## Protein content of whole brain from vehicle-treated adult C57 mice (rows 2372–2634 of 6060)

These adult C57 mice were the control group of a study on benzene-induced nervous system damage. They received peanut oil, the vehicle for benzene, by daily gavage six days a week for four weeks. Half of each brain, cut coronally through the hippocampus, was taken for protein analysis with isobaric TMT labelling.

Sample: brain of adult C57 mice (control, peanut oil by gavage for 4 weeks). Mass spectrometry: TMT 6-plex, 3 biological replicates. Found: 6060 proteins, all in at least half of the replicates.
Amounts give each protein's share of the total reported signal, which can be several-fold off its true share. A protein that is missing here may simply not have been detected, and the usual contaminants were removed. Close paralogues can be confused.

symbol,protein_id,protein,share (ppm)
Aarsd1,Q3THG9,Alanyl-tRNA editing protein Aarsd1,110
Mapk10,Q61831,Mitogen-activated protein kinase 10,110
Abhd10,Q6PE15,"Palmitoyl-protein thioesterase ABHD10, mitochondrial",110
Klc4,Q9DBS5,Kinesin light chain 4,110
Zyg11b,Q3UFS0,Protein zyg-11 homolog B,110
Plekhm2,Q80TQ5,Pleckstrin homology domain-containing family M member 2,110
Gng12,Q9DAS9,Guanine nucleotide-binding protein G(I)/G(S)/G(O) subunit gamma-12,110
Tnpo3,Q6P2B1,Transportin-3,110
Fn3k,Q9ER35,Fructosamine-3-kinase,110
Gatm,Q9D964,"Glycine amidinotransferase, mitochondrial",110
Arpc4,P59999,Actin-related protein 2/3 complex subunit 4,110
Sec16a,E9QAT4,Protein transport protein Sec16A,110
Slc7a14,Q8BXR1,Solute carrier family 7 member 14,110
Shmt2,Q9CZN7,"Serine hydroxymethyltransferase, mitochondrial",110
Astn2,Q80Z10,Astrotactin-2,110
Pgm2,Q7TSV4,Phosphopentomutase,110
Atpaf1,Q811I0,ATP synthase mitochondrial F1 complex assembly factor 1,110
Ogfr,Q99PG2,Opioid growth factor receptor,110
Thumpd1,Q99J36,THUMP domain-containing protein 1,110
Nucks1,Q80XU3,Nuclear ubiquitous casein and cyclin-dependent kinase substrate 1,110
Ilf2,Q9CXY6,Interleukin enhancer-binding factor 2,110
Txnrd1,Q9JMH6,"Thioredoxin reductase 1, cytoplasmic",110
Kiaa1549,Q68FD9,UPF0606 protein KIAA1549,110
Usp11,Q99K46,Ubiquitin carboxyl-terminal hydrolase 11,110
Pycr3,Q9DCC4,Pyrroline-5-carboxylate reductase 3,110
Shisa7,Q8C3Q5,Protein shisa-7,110
Nlgn3,Q8BYM5,Neuroligin-3,110
H1-1,P43275,Histone H1.1,110
Glrx5,Q80Y14,"Glutaredoxin-related protein 5, mitochondrial",110
Frrs1l,B1AXV0,DOMON domain-containing protein FRRS1L,110
Mtcl1,Q3UHU5,Microtubule cross-linking factor 1,110
Eif3f,Q9DCH4,Eukaryotic translation initiation factor 3 subunit F,110
Dnajb1,Q9QYJ3,DnaJ homolog subfamily B member 1,110
Ubqln2,Q9QZM0,Ubiquilin-2,110
Ndufaf4,Q9D1H6,NADH dehydrogenase [ubiquinone] 1 alpha subcomplex assembly factor 4,110
Atp2c1,Q80XR2,Calcium-transporting ATPase type 2C member 1,110
Emd,O08579,Emerin,110
H1-2,P15864,Histone H1.2,110
Sel1l,Q9Z2G6,Protein sel-1 homolog 1,110
Rars2,Q3U186,"Probable arginine--tRNA ligase, mitochondrial",110
Celsr2,Q9R0M0,Cadherin EGF LAG seven-pass G-type receptor 2,110
Hsbp1,Q9CQZ1,Heat shock factor-binding protein 1,110
Dcps,Q9DAR7,m7GpppX diphosphatase,110
Rnf14,Q9JI90,E3 ubiquitin-protein ligase RNF14,110
Pbdc1,Q9D0B6,Protein PBDC1,110
Gdpd1,Q9CRY7,Lysophospholipase D GDPD1,110
Pak5,Q8C015,Serine/threonine-protein kinase PAK 5,110
Spta1,P08032,"Spectrin alpha chain, erythrocytic 1",110
Usp8,Q80U87,Ubiquitin carboxyl-terminal hydrolase 8,110
Btbd17,Q9DB72,BTB/POZ domain-containing protein 17,110
Dkk3,Q9QUN9,Dickkopf-related protein 3,110
Phldb1,Q6PDH0,Pleckstrin homology-like domain family B member 1,110
Mindy2,Q6PDI6,Ubiquitin carboxyl-terminal hydrolase MINDY-2,110
Reps2,Q80XA6,RalBP1-associated Eps domain-containing protein 2,110
Coro2a,Q8C0P5,Coronin-2A,110
Ssbp1,Q9CYR0,"Single-stranded DNA-binding protein, mitochondrial",110
Idi1,P58044,Isopentenyl-diphosphate Delta-isomerase 1,110
Sh3bgrl,Q9JJU8,Adapter Sh3bgrl,110
Arf4,P61750,ADP-ribosylation factor 4,110
Mta2,Q9R190,Metastasis-associated protein MTA2,110
Grn,P28798,Progranulin,110
Isoc2a,P85094,Isochorismatase domain-containing protein 2A,110
Akr1e2,Q9DCT1,"1,5-anhydro-D-fructose reductase",110
Manf,Q9CXI5,Mesencephalic astrocyte-derived neurotrophic factor,110
H2bc26/H2bu2,Q8CGP0,Histone H2B type 3-B,110
Prpsap1,Q9D0M1,Phosphoribosyl pyrophosphate synthase-associated protein 1,110
Bag5,Q8CI32,BAG family molecular chaperone regulator 5,110
Smarce1,O54941,SWI/SNF-related matrix-associated actin-dependent regulator of chromatin subfamily E member 1,110
Dek,Q7TNV0,Protein DEK,110
Adgrb3,Q80ZF8,Adhesion G protein-coupled receptor B3,110
Srsf6,Q3TWW8,Serine/arginine-rich splicing factor 6,110
Ppme1,Q8BVQ5,Protein phosphatase methylesterase 1,110
Fbxo6,Q9QZN4,F-box only protein 6,110
Prpf4,Q9DAW6,U4/U6 small nuclear ribonucleoprotein Prp4,110
Dtd2,Q8BHA3,D-aminoacyl-tRNA deacylase 2,110
Ccdc136,Q3TVA9,Coiled-coil domain-containing protein 136,110
Ncln,Q8VCM8,BOS complex subunit NCLN,110
Tm9sf3,Q9ET30,Transmembrane 9 superfamily member 3,110
Mia2,Q91ZV0,Melanoma inhibitory activity protein 2,110
Samhd1,Q60710,Deoxynucleoside triphosphate triphosphohydrolase SAMHD1,110
Gab1,Q9QYY0,GRB2-associated-binding protein 1,110
Lmtk2,Q3TYD6,Serine/threonine-protein kinase LMTK2,110
Rexo2,Q9D8S4,"Oligoribonuclease, mitochondrial",110
Gde1,Q9JL56,Glycerophosphodiester phosphodiesterase 1,110
Baz1b,Q9Z277,Tyrosine-protein kinase BAZ1B,110
Prkaa1,Q5EG47,5'-AMP-activated protein kinase catalytic subunit alpha-1,110
Trnt1,Q8K1J6,"CCA tRNA nucleotidyltransferase 1, mitochondrial",110
Kifap3,P70188,Kinesin-associated protein 3,110
Gpcpd1,Q8C0L9,Glycerophosphocholine phosphodiesterase GPCPD1,110
Hsd17b10,O08756,3-hydroxyacyl-CoA dehydrogenase type-2,110
Pip4k2a,O70172,Phosphatidylinositol 5-phosphate 4-kinase type-2 alpha,110
Pnp,P23492,Purine nucleoside phosphorylase,110
Fahd1,Q8R0F8,"Oxaloacetate tautomerase FAHD1, mitochondrial",110
Cpd,O89001,Carboxypeptidase D,110
Strn3,Q9ERG2,Striatin-3,110
Tnpo2,Q99LG2,Transportin-2,110
Lama5,Q61001,Laminin subunit alpha-5,110
Nit2,Q9JHW2,Omega-amidase NIT2,110
Gba2,Q69ZF3,Non-lysosomal glucosylceramidase,110
Homer3,Q99JP6,Homer protein homolog 3,110
Sgtb,Q8VD33,Small glutamine-rich tetratricopeptide repeat-containing protein beta,110
Fbll1,Q80WS3,RNA 2'-O-methyltransferase FBLL1,110
Jakmip3,Q5DTN8,Janus kinase and microtubule-interacting protein 3,110
Rps6kc1,Q8BLK9,Ribosomal protein S6 kinase delta-1,110
Krt8,P11679,"Keratin, type II cytoskeletal 8",110
Atg3,Q9CPX6,Ubiquitin-like-conjugating enzyme ATG3,110
Aifm3,Q3TY86,Apoptosis-inducing factor 3,110
U2surp,Q6NV83,U2 snRNP-associated SURP motif-containing protein,110
Col1a1,P11087,Collagen alpha-1(I) chain,110
Enpep,P16406,Glutamyl aminopeptidase,110
Ubxn1,Q922Y1,UBX domain-containing protein 1,110
Naa35,Q6PHQ8,"N-alpha-acetyltransferase 35, NatC auxiliary subunit",110
Wasl,Q91YD9,Actin nucleation-promoting factor WASL,110
Adprs,Q8CG72,ADP-ribosylhydrolase ARH3,110
Erh,P84089,Enhancer of rudimentary homolog,100
Pgbd5,D3YZI9,PiggyBac transposable element-derived protein 5,100
Vars2,Q3U2A8,"Valine--tRNA ligase, mitochondrial",100
Dtymk,P97930,Thymidylate kinase,100
Stx7,O70439,Syntaxin-7,100
Dnajb11,Q99KV1,DnaJ homolog subfamily B member 11,100
Ylpm1,Q9R0I7,YLP motif-containing protein 1,100
Pithd1,Q8BWR2,PITH domain-containing protein 1,100
H2ax,P27661,Histone H2AX,100
Hdac6,Q9Z2V5,Protein deacetylase HDAC6,100
Ddhd2,Q80Y98,Triacylglycerol hydrolase DDHD2,100
Lyst,P97412,Lysosomal-trafficking regulator,100
Mtss2,Q6P9S0,Protein MTSS 2,100
Pdcd4,Q61823,Programmed cell death protein 4,100
Zc3h15,Q3TIV5,Zinc finger CCCH domain-containing protein 15,100
Eif5b,Q05D44,Eukaryotic translation initiation factor 5B,100
Faf2,Q3TDN2,FAS-associated factor 2,100
Tbc1d15,Q9CXF4,TBC1 domain family member 15,100
Slc25a20,Q9Z2Z6,Mitochondrial carnitine/acylcarnitine carrier protein,100
Eef1d,P57776,Elongation factor 1-delta,100
Rpap3,Q9D706,RNA polymerase II-associated protein 3,100
Rabgef1,Q9JM13,Rab5 GDP/GTP exchange factor,100
Cacnb1,Q8R3Z5,Voltage-dependent L-type calcium channel subunit beta-1,100
Crtac1,Q8R555,Cartilage acidic protein 1,100
Ddx42,Q810A7,ATP-dependent RNA helicase DDX42,100
Nhsl2,B1AXH1,NHS-like protein 2,100
Tns1,E9Q0S6,Tensin-1,100
Uba3,Q8C878,NEDD8-activating enzyme E1 catalytic subunit,100
Thsd7a,Q69ZU6,Thrombospondin type-1 domain-containing protein 7A,100
Pank4,Q80YV4,4'-phosphopantetheine phosphatase,100
Fis1,Q9CQ92,Mitochondrial fission 1 protein,100
Pikfyve,Q9Z1T6,1-phosphatidylinositol 3-phosphate 5-kinase,100
Cyria,Q8BHZ0,CYFIP-related Rac1 interactor A,100
Taok2,Q6ZQ29,Serine/threonine-protein kinase TAO2,100
Smchd1,Q6P5D8,Structural maintenance of chromosomes flexible hinge domain-containing protein 1,100
Vps41,Q5KU39,Vacuolar protein sorting-associated protein 41 homolog,100
Nid1,P10493,Nidogen-1,100
Trappc14,Q3UTZ3,Trafficking protein particle complex subunit 14,100
Aftph,Q80WT5,Aftiphilin,100
Micu1,Q8VCX5,"Calcium uptake protein 1, mitochondrial",100
Kazn,Q69ZS8,Kazrin,100
Eif1a,Q60872,Eukaryotic translation initiation factor 1A,100
Prpf19,Q99KP6,Pre-mRNA-processing factor 19,100
Tmsb10,Q6ZWY8,Thymosin beta-10,100
Tubgcp2,Q921G8,Gamma-tubulin complex component 2,100
Hspb1,P14602,Heat shock protein beta-1,100
Ddost,O54734,Dolichyl-diphosphooligosaccharide--protein glycosyltransferase 48 kDa subunit,100
Cd47,Q61735,Leukocyte surface antigen CD47,100
Crkl,P47941,Crk-like protein,100
Blvrb,Q923D2,Flavin reductase (NADPH),100
Celf4,Q7TSY6,CUGBP Elav-like family member 4,100
Btf3l4,Q9CQH7,Transcription factor BTF3 homolog 4,100
L2hgdh,Q91YP0,"L-2-hydroxyglutarate dehydrogenase, mitochondrial",100
Tra2b,P62996,Transformer-2 protein homolog beta,100
Mdp1,Q9D967,Magnesium-dependent phosphatase 1,100
Ipo4,Q8VI75,Importin-4,100
Eif3h,Q91WK2,Eukaryotic translation initiation factor 3 subunit H,100
Ighm,P01872,Immunoglobulin heavy constant mu,100
Ppp4r4,Q8C0Y0,Serine/threonine-protein phosphatase 4 regulatory subunit 4,100
Kdsr,Q6GV12,3-ketodihydrosphingosine reductase,100
Vipas39,Q8BGQ1,Spermatogenesis-defective protein 39 homolog,100
Dnaja4,Q9JMC3,DnaJ homolog subfamily A member 4,100
Nup107,Q8BH74,Nuclear pore complex protein Nup107,100
Gipc1,Q9Z0G0,PDZ domain-containing protein GIPC1,100
Ttyh3,Q6P5F7,Protein tweety homolog 3,100
Vps37c,Q8R105,Vacuolar protein sorting-associated protein 37C,100
Ntng1,Q8R4G0,Netrin-G1,100
Stim2,P83093,Stromal interaction molecule 2,100
Nacad,Q5SWP3,NAC-alpha domain-containing protein 1,100
Ilk,O55222,Scaffold protein ILK,100
Wipi2,Q80W47,WD repeat domain phosphoinositide-interacting protein 2,100
Qrsl1,Q9CZN8,"Glutamyl-tRNA(Gln) amidotransferase subunit A, mitochondrial",100
Dap3,Q9ER88,Small ribosomal subunit protein mS29,100
Cygb,Q9CX80,Cytoglobin,100
Clec2l,P0C7M9,C-type lectin domain family 2 member L,100
Pfdn2,O70591,Prefoldin subunit 2,100
Isca2,Q9DCB8,"Iron-sulfur cluster assembly 2 homolog, mitochondrial",100
Akap10,O88845,"A-kinase anchor protein 10, mitochondrial",100
Ttll12,Q3UDE2,Tubulin--tyrosine ligase-like protein 12,100
Ubxn4,Q8VCH8,UBX domain-containing protein 4,100
Galk1,Q9R0N0,Galactokinase,100
Rps5,P97461,Small ribosomal subunit protein uS7,100
Paip1,Q8VE62,Polyadenylate-binding protein-interacting protein 1,100
Ccdc51,Q3URS9,Mitochondrial potassium channel,100
Supt5h,O55201,Transcription elongation factor SPT5,100
Gnai3,Q9DC51,Guanine nucleotide-binding protein G(i) subunit alpha-3,100
Rims2,Q9EQZ7,Regulating synaptic membrane exocytosis protein 2,100
Nucb2,P81117,Nucleobindin-2,100
Ttbk1,Q6PCN3,Tau-tubulin kinase 1,100
Rbm22,Q8BHS3,Pre-mRNA-splicing factor RBM22,100
Supt6h,Q62383,Transcription elongation factor SPT6,100
Atg16l1,Q8C0J2,Autophagy-related protein 16-1,100
Rin1,Q921Q7,Ras and Rab interactor 1,99
Rpn2,Q9DBG6,Dolichyl-diphosphooligosaccharide--protein glycosyltransferase subunit 2,99
Vps8,Q0P5W1,Vacuolar protein sorting-associated protein 8 homolog,99
Khdrbs1,Q60749,"KH domain-containing, RNA-binding, signal transduction-associated protein 1",99
Ubr3,Q5U430,E3 ubiquitin-protein ligase UBR3,99
Esyt2,Q3TZZ7,Extended synaptotagmin-2,99
Rab8a,P55258,Ras-related protein Rab-8A,99
Ado,Q6PDY2,2-aminoethanethiol dioxygenase,99
Cast,P51125,Calpastatin,99
Ralbp1,Q62172,RalA-binding protein 1,99
Fabp7,P51880,"Fatty acid-binding protein, brain",99
Trappc2,Q9CQP2,Trafficking protein particle complex subunit 2,99
Clmn,Q8C5W0,Calmin,99
Map3k5,O35099,Mitogen-activated protein kinase kinase kinase 5,99
Pdlim5,Q8CI51,PDZ and LIM domain protein 5,99
Mybbp1a,Q7TPV4,Myb-binding protein 1A,99
Shisa6,Q3UH99,Protein shisa-6,99
Mtmr9,Q9Z2D0,Myotubularin-related protein 9,98
Bicd2,Q921C5,Protein bicaudal D homolog 2,98
Rundc3a,O08576,RUN domain-containing protein 3A,98
Mobp,Q9D2P8,Myelin-associated oligodendrocyte basic protein,98
Cdipt,Q8VDP6,CDP-diacylglycerol--inositol 3-phosphatidyltransferase,98
Insr,P15208,Insulin receptor,98
Crk,Q64010,Adapter molecule crk,98
Slc27a1,Q60714,Long-chain fatty acid transport protein 1,98
Znf638,Q61464,Zinc finger protein 638,98
Snx3,O70492,Sorting nexin-3,98
Snrpa,Q62189,U1 small nuclear ribonucleoprotein A,98
Clec16a,Q80U30,Protein CLEC16A,98
Ubr1,O70481,E3 ubiquitin-protein ligase UBR1,98
Plg,P20918,Plasminogen,97
Synpr,Q8BGN8,Synaptoporin,97
Mdga2,P60755,MAM domain-containing glycosylphosphatidylinositol anchor protein 2,97
Map3k4,O08648,Mitogen-activated protein kinase kinase kinase 4,97
Pdpk1,Q9Z2A0,3-phosphoinositide-dependent protein kinase 1,97
Reep5,Q60870,Receptor expression-enhancing protein 5,97
Igsf9b,E9PZ19,Protein turtle homolog B,97
Wdr13,Q91V09,WD repeat-containing protein 13,97
Mrtfb,P59759,Myocardin-related transcription factor B,97
Inpp5j,P59644,"Phosphatidylinositol 4,5-bisphosphate 5-phosphatase A",97
Gpt2,Q8BGT5,Alanine aminotransferase 2,97
Itga1,Q3V3R4,Integrin alpha-1,97
Hint1,P70349,Adenosine 5'-monophosphoramidase HINT1,97
Tecr,Q9CY27,Very-long-chain enoyl-CoA reductase,97
Hook1,Q8BIL5,Protein Hook homolog 1,97
Agap1,Q8BXK8,"Arf-GAP with GTPase, ANK repeat and PH domain-containing protein 1",97
Rpl21,O09167,Large ribosomal subunit protein eL21,97
Diras1,Q91Z61,GTP-binding protein Di-Ras1,97
Rps24,P62849,Small ribosomal subunit protein eS24,97
Lzts3,A2AHG0,Leucine zipper putative tumor suppressor 3,97
Scn1a,A2APX8,Sodium channel protein type 1 subunit alpha,96
Timm9,Q9WV98,Mitochondrial import inner membrane translocase subunit Tim9,96
Ppp1cc,P63087,Serine/threonine-protein phosphatase PP1-gamma catalytic subunit,96
Fkbp2,P45878,Peptidyl-prolyl cis-trans isomerase FKBP2,96
Tbr1,Q64336,T-box brain protein 1,96
Tiprl,Q8BH58,TIP41-like protein,96
Lzic,Q8K3C3,Protein LZIC,96